# CAR 20:1;O

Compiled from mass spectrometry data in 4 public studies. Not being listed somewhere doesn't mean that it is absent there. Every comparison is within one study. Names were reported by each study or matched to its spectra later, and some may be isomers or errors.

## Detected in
epididymal adipose tissue (Mus musculus) | 1 study
liver (Mus musculus) | 1 study
skeletal muscle (Mus musculus) | 1 study
blood serum (Rattus norvegicus) | 1 study
blood plasma (Rattus norvegicus) | 1 study